## RPS27 (40S ribosomal protein S27), Gallus gallus [A0A1D5NZ06]

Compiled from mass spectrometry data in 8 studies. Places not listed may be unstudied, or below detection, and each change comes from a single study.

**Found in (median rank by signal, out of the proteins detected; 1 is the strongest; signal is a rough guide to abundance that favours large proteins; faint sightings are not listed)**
- chondrogenic micromass culture	#180 of 5900 (1 study)
- midbrain	#270 of 5800 (1 study)
- embryonic fibroblasts	#240 of 2300 (1 study)
- DT40 cells	#700 of 5100 (2 studies, 490 to 910)
- liver	#910 of 5300 (1 study)
- brain	#1300 of 6300 (1 study)
- bursa of Fabricius (Gallus gallus with Reticuloendotheliosis virus)	#2700 of 5600 (1 study)

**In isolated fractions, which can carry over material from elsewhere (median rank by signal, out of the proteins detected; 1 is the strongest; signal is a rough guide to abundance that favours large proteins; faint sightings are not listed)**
- DT40 cells, chromatin	#1200 of 5700 (1 study)

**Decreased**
- chondrogenic micromass cultures from chicken embryonic limb bud chondroprogenitor cells | day 15 vs day 1 of chondrogenic culture | 1.6-fold (n=3)
- chondrogenic micromass cultures from chicken embryonic limb bud chondroprogenitor cells | day 6 vs day 1 of chondrogenic culture | 2.3-fold (n=3)